## ATP2A2 Sarcoplasmic/endoplasmic reticulum calcium ATPase 2 in Homo sapiens (entries 1 to 245 of 1228)

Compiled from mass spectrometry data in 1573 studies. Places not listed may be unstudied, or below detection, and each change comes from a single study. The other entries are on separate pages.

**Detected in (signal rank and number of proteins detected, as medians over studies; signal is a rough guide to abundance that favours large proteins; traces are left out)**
cultured breast cell line	#23 of 6900 (1 study)
K029A cells	#23 of 6600 (1 study)
right atrium	#24 of 5200 (2 studies, 23 to 26)
left atrial appendage	#16 of 2200 (1 study)
left atrium	#25 of 5300 (1 study)
soleus muscle	#24 of 4700 (2 studies, 13 to 35)
TT cells	#41 of 8100 (1 study)
N/TERT-1 keratinocytes	#39 of 6900 (1 study)
NUGC-4 cells	#24 of 2300 (1 study)
SU.86.86 cells	#49 of 7900 (1 study)
urothelial cells	#55 of 7500 (1 study)
urothelial cells (Homo sapiens with BK polyomavirus)	#57 of 7500 (1 study)
COR-L24 cells	#61 of 8500 (1 study)
right atrial appendage	#46 of 3900 (1 study)
A549-hACE2 cells	#62 of 6700 (1 study)
A549 cells (Homo sapiens with Simian adenovirus Y25 with Severe acute respiratory syndrome coronavirus 2)	#65 of 6400 (1 study)
HCCLM3 cells	#64 of 5800 (1 study)
Purkinje cells	#49 of 3400 (1 study)
A549-hACE2 cells (Homo sapiens with Severe acute respiratory syndrome coronavirus 2)	#69 of 6700 (1 study)
left ventricle	#61 of 5000 (5 studies, 42 to 320)
Hs 578T cells	#68 of 5800 (1 study)
differentiated neural progenitor cells	#73 of 5900 (1 study)
hepatic stellate cells	#76 of 6400 (1 study)
GSC456 glioblastoma stem cells	#81 of 7000 (1 study)
Huh7 cells (Homo sapiens with MERS coronavirus)	#83 of 6900 (1 study)
muscle-tendon tissue	#55 of 3000 (1 study)
NCI-H1568 cells	#85 of 7200 (1 study)
iris	#54 of 2800 (1 study)
D283 Med cells	#100 of 9600 (1 study)
proximal tubular epithelial cells	#84 of 6400 (1 study)
urothelial tumor cells	#65 of 3700 (1 study)
myospheres	#54 of 2500 (1 study)
right ventricle myocardium	#58 of 2600 (1 study)
RERF-LC-KJ cells	#65 of 3300 (1 study)
stem cell-derived cardiomyocyte aggregates	#74 of 4000 (1 study)
HBLAK cells	#60 of 2400 (1 study)
heart left ventricle	#68 of 3100 (5 studies, 41 to 130)
A549 cells (Homo sapiens with Human adenovirus C serotype 5)	#92 of 5600 (1 study)
MKN45 cells	#61 of 2400 (1 study)
SF188 cells	#65 of 2800 (1 study)
MEL202 R625G-DEG cells	#110 of 7900 (1 study)
iPSC-derived cardioids	#84 of 4600 (1 study)
type 1 skeletal muscle fibers	#54 of 1900 (1 study)
MRC-5 cells (Homo sapiens with Simian adenovirus Y25 with Severe acute respiratory syndrome coronavirus 2)	#96 of 5900 (1 study)
skeletal muscle fibers	#58 of 2200 (7 studies, 28 to 160)
cervical squamous cell carcinoma cells	#100 of 6300 (1 study)
skeletal muscle	#62 of 2100 (17 studies, middle half 50 to 65)
osteoblasts	#110 of 7100 (1 study)
premotor cortex	#83 of 3700 (1 study)
urothelial tumoroids	#85 of 3800 (1 study)
pleura	#110 of 5500 (1 study)
cultured cancer cells	#130 of 8300 (1 study)
HFE145 cells	#70 of 2400 (1 study)
Flp-In T-REx 293 cells	#130 of 8300 (1 study)
iPSC-derived neural cells	#130 of 8300 (1 study)
RH36 cells	#96 of 4300 (1 study)
fibroblasts (Homo sapiens with Murine respirovirus)	#130 of 7300 (1 study)
DKFZ-BT66 cells	#120 of 5700 (1 study)
NCI-H929 cells	#150 of 8500 (1 study)
MD55A3 cells	#140 of 7700 (1 study)
SNU-C5 cells (Homo sapiens with Escherichia coli)	#150 of 9100 (1 study)
SNU-C5 cells	#140 of 8000 (1 study)
liver sinusoidal endothelial cells	#140 of 6800 (1 study)
OMM2.3 cells	#94 of 3300 (1 study)
mesangial cells	#140 of 6800 (1 study)
BPH1 cells	#66 of 1600 (1 study)
LS1034 cells	#150 of 7900 (1 study)
NALM-6 cells	#150 of 8100 (1 study)
MCF7 and T47D cells	#150 of 7400 (1 study)
low-grade serous ovarian cancer cells	#100 of 3400 (1 study)
bladder cancer cell lines	#120 of 4900 (1 study)
iPSC-derived neuronal cells	#150 of 7600 (1 study)
astrocytes (Homo sapiens with Human immunodeficiency virus 1 with Severe acute respiratory syndrome coronavirus 2)	#130 of 5600 (1 study)
astrocytes (Homo sapiens with Severe acute respiratory syndrome coronavirus 2)	#130 of 5600 (1 study)
kidney tubular epithelial cells	#170 of 9200 (1 study)
breast cell lines	#88 of 2300 (1 study)
UPMD2 cells	#100 of 3200 (1 study)
bile duct	#130 of 4600 (1 study)
GP2d cells	#150 of 6200 (1 study)
293T cells (Homo sapiens with Severe acute respiratory syndrome coronavirus 2)	#160 of 7600 (1 study)
Patu-T cells	#99 of 2800 (1 study)
gastric cancer cell lines	#160 of 7500 (1 study)
heart	#93 of 2400 (6 studies, 35 to 750)
1BR3-hTERT cells	#170 of 7400 (1 study)
PSN1 cells	#180 of 8900 (1 study)
myocardium	#100 of 2800 (1 study)
cardiac organoids	#140 of 5200 (2 studies, 130 to 150)
HFFF2 cells (Homo sapiens with Human betaherpesvirus 5)	#160 of 6800 (1 study)
entorhinal cortex	#140 of 4800 (1 study)
VM-Cub-1 cells	#99 of 2400 (1 study)
RMG-1 cells	#100 of 2500 (1 study)
OKF6/TERT1 cells	#130 of 4100 (1 study)
HSMM-C3 cells	#130 of 4100 (1 study)
perirhinal cortex	#150 of 4900 (1 study)
SW1463 cells	#200 of 8600 (1 study)
LM2 cells	#180 of 7400 (1 study)
WM239A cells	#180 of 7200 (1 study)
Ewing sarcoma xenograft tumors (Homo sapiens with Mus musculus)	#160 of 5600 (1 study)
Huh7 cells (Homo sapiens with Severe acute respiratory syndrome coronavirus 2)	#170 of 5900 (2 studies, 45 to 290)
KMS-34 cells	#150 of 4700 (1 study)
interventricular septum	#160 of 5400 (1 study)
iPSC-derived cardiomyocytes	#150 of 4600 (8 studies, middle half 50 to 320)
honeycomb cyst airway	#130 of 3500 (1 study)
prostate cancer organoids	#180 of 7100 (1 study)
92-1 cells	#120 of 2900 (1 study)
Calu-3 cells	#190 of 7400 (2 studies, 76 to 300)
retinal pigment epithelium	#190 of 7100 (1 study)
prefrontal cortex	#160 of 5000 (2 studies, 68 to 250)
KM12L4a cells	#170 of 5600 (1 study)
SGBS preadipocytes	#120 of 2600 (1 study)
tumor pericytes	#170 of 5600 (1 study)
valve interstitial cells	#200 of 7600 (1 study)
small airway	#120 of 2600 (1 study)
craniopharyngioma	#140 of 3600 (1 study)
HFFF2 cells	#190 of 6700 (1 study)
CA1 region of hippocampus	#170 of 5300 (1 study)
Calu-3 cells (Homo sapiens with Severe acute respiratory syndrome coronavirus 2)	#210 of 7400 (4 studies, 75 to 410)
A549 cells	#190 of 6200 (33 studies, middle half 150 to 340)
iPSC-derived cardiac cells	#200 of 6800 (1 study)
left ventricle myocardium	#130 of 2700 (2 studies, 61 to 200)
LS180 cells	#260 of 11000 (1 study)
acute myeloid leukemia cells	#160 of 4300 (1 study)
cholangiocytes	#210 of 7500 (1 study)
KYSE-270 cells	#220 of 8300 (1 study)
adipocytes	#150 of 3700 (2 studies, 76 to 230)
tumor	#200 of 6200 (1 study)
UPMM3 cells	#140 of 3200 (1 study)
HBEC3-KT cells	#170 of 4600 (1 study)
cardiac microtissue	#150 of 3300 (1 study)
cerebral cortex	#190 of 5500 (5 studies, 120 to 570)
A-498 cells	#220 of 7400 (1 study)
A673 cells	#200 of 5900 (2 studies, 56 to 340)
BxPC-3 cells	#150 of 3300 (3 studies, 150 to 390)
Tig120 fibroblasts	#150 of 3500 (1 study)
enteroids	#210 of 6300 (1 study)
nasal epithelium ALI culture	#170 of 4300 (1 study)
pancreatic neuroendocrine neoplasm	#220 of 7000 (1 study)
NUGC cells	#130 of 2200 (1 study)
EBC-1 cells	#190 of 5000 (2 studies, 150 to 240)
T-REx-293 cells	#230 of 7100 (2 studies, 200 to 260)
A375R cells	#210 of 5600 (1 study)
embryoid bodies	#240 of 7200 (1 study)
SK-N-SH cells (Homo sapiens with Severe acute respiratory syndrome coronavirus 2)	#190 of 4600 (1 study)
A549 cells (Homo sapiens with Influenza B virus)	#200 of 5300 (1 study)
ML-2 cells	#220 of 5800 (1 study)
low-grade serous ovarian carcinoma cell lines	#210 of 5500 (1 study)
synovial membrane	#240 of 7000 (1 study)
HPAF-II cells	#150 of 2700 (3 studies, 92 to 410)
OECM-1 cells	#230 of 6700 (1 study)
SiHa cells (Homo sapiens with Human papillomavirus type 16)	#180 of 3900 (1 study)
A549 cells (Homo sapiens with Influenza A virus)	#250 of 7100 (4 studies, 110 to 540)
ovarian clear cell carcinoma cells	#230 of 6100 (1 study)
cerebellum	#180 of 3700 (5 studies, 130 to 370)
cortical organoids	#210 of 4900 (4 studies, 120 to 270)
H441 cells	#260 of 7600 (3 studies, 110 to 300)
KBM-7 cells	#260 of 7500 (1 study)
UPMM2 cells	#160 of 3000 (1 study)
HFFF-TERT fibroblasts (Homo sapiens with Human betaherpesvirus 5)	#250 of 7000 (2 studies, 100 to 400)
skeletal muscle myotubes	#180 of 3400 (2 studies, 52 to 300)
lymphoblastoid cells	#180 of 3600 (2 studies, 160 to 210)
NCI-H292 cells	#140 of 2000 (1 study)
PC-3 and PC-3M cells	#160 of 2600 (1 study)
trophectoderm stem cells	#170 of 3000 (1 study)
C-28/I2 cells	#190 of 3800 (1 study)
HFF-1 cells (Homo sapiens with Human betaherpesvirus 5)	#220 of 5100 (1 study)
placenta barrier model	#260 of 7000 (1 study)
induced hepatocytes	#240 of 5900 (1 study)
SK-MEL-28 cells	#260 of 7000 (2 studies, 230 to 290)
OCI-Ly1 cells	#280 of 7900 (1 study)
Huh7 cells	#260 of 6500 (14 studies, middle half 160 to 360)
blood platelets	#160 of 2600 (4 studies, 92 to 320)
Panc 10.05 cells	#240 of 5500 (1 study)
differentiated neurons	#180 of 3200 (1 study)
GAMG cells	#270 of 7000 (2 studies, 220 to 330)
RC-K8 cells	#290 of 7800 (1 study)
mesenchymal stem cells	#230 of 4800 (4 studies, 200 to 310)
olfactory mucosa	#190 of 3300 (1 study)
osteosarcoma cells	#280 of 7100 (1 study)
SCC13 cells	#220 of 4400 (1 study)
occipital artery	#220 of 4200 (1 study)
intestinal epithelial cell monolayers	#250 of 5500 (1 study)
VCaP cells	#260 of 6300 (2 studies, 150 to 380)
temporal cortex	#230 of 4800 (2 studies, 200 to 260)
NB1 cells	#310 of 8300 (2 studies, 120 to 500)
CFPAC-1 cells	#160 of 2300 (1 study)
renal proximal tubular epithelial cells	#290 of 7500 (1 study)
nasal epithelium ALI culture (Homo sapiens with Severe acute respiratory syndrome coronavirus 2)	#220 of 4300 (1 study)
AsPC-1 cells	#220 of 4000 (3 studies, 120 to 270)
BE(2)-C cells	#250 of 5400 (2 studies)
KM12SM cells	#280 of 6700 (1 study)
TIG-3 cells	#280 of 6700 (1 study)
TEX cells	#280 of 6800 (1 study)
glioma stem cells	#290 of 7000 (3 studies, 260 to 790)
Huh7 cells (Homo sapiens with SARS coronavirus)	#280 of 6500 (1 study)
ABC-1 cells	#200 of 3300 (1 study)
NCM460 cells	#130 of 1300 (1 study)
organotypic epidermis	#290 of 6700 (1 study)
bone marrow stromal stem cells	#210 of 3700 (1 study)
bronchial epithelial cells	#210 of 3600 (2 studies, 150 to 270)
iPSC-derived astrocytes (Homo sapiens with JC polyomavirus)	#310 of 7600 (1 study)
granulosa cells	#220 of 4000 (4 studies, 130 to 430)
JJN-3 cells	#330 of 8400 (1 study)
liver spheroids	#220 of 3700 (2 studies, 170 to 270)
SK-N-BE(2) cells (Homo sapiens with Human alphaherpesvirus 3)	#270 of 5600 (1 study)
skin mast cells	#200 of 2900 (1 study)
LNCaP AI cells	#300 of 6700 (1 study)
adipose tissue mast cells	#200 of 3000 (1 study)
Hep3B2.1-7 cells	#300 of 6600 (1 study)
A549 cells (Homo sapiens with Severe acute respiratory syndrome coronavirus 2)	#230 of 4100 (4 studies, 140 to 620)
HPNE cells	#260 of 4900 (1 study)
HLE-B3 cells	#250 of 4600 (1 study)
451Lu cells	#230 of 4000 (1 study)
meibomian gland carcinoma cells	#230 of 3800 (1 study)
renal proximal tubular epithelial cells (Homo sapiens with BK polyomavirus)	#320 of 7500 (1 study)
PEO1 cells	#300 of 6300 (1 study)
HFFF-TERT fibroblasts	#310 of 6900 (2 studies, 220 to 410)
N/TERT keratinocytes	#260 of 4700 (1 study)
dentate gyrus	#260 of 4900 (1 study)
neural stem cells	#350 of 8400 (2 studies, 240 to 460)
ovarian carcinoma	#250 of 4400 (1 study)
BT-549 cells	#320 of 7000 (3 studies, 310 to 1100)
MRC-5 cells	#230 of 3500 (3 studies, 100 to 620)
bronchial epithelial cells (Homo sapiens with Severe acute respiratory syndrome-related coronavirus)	#280 of 5400 (1 study)
RKO cells	#290 of 5600 (8 studies, middle half 180 to 320)
1321N1 cells	#400 of 11000 (1 study)
LM3 cells	#280 of 5300 (1 study)
CuFi-5 cells	#240 of 3700 (1 study)
HFFF-TERT fibroblasts (Homo sapiens with Vaccinia virus)	#320 of 6900 (2 studies, 200 to 450)
macrophages	#240 of 3600 (2 studies, 220 to 250)
fibroblasts	#300 of 5700 (6 studies, 120 to 680)
air-liquid interface bronchial epithelial cultures (Homo sapiens with Rhinovirus C)	#170 of 1900 (1 study)
DKFZ-BT40 cells	#300 of 5600 (1 study)
LX-2 cells	#340 of 7300 (2 studies, 310 to 370)
MKL-1 cells (Homo sapiens with Merkel cell polyomavirus)	#250 of 3900 (1 study)
MDA-MB-435 cells	#180 of 2000 (1 study)
PC-3 cells	#310 of 5800 (10 studies, middle half 240 to 500)
WI-38 cells	#200 of 2500 (1 study)
cancer-associated fibroblasts	#330 of 6700 (2 studies, 160 to 500)
T2 cells	#280 of 4700 (1 study)
ovarian tumor	#350 of 7300 (3 studies, 300 to 600)
metastatic pancreatic ductal adenocarcinoma tumor	#340 of 7000 (1 study)
bronchial epithelial cells (Homo sapiens with Severe acute respiratory syndrome coronavirus 2)	#300 of 5400 (1 study)
Caco-2 cells (Homo sapiens with Severe acute respiratory syndrome coronavirus 2)	#290 of 5100 (4 studies, 190 to 330)
293T cells	#300 of 5400 (2 studies, 150 to 450)
stem cell-derived cerebral organoids	#310 of 5600 (1 study)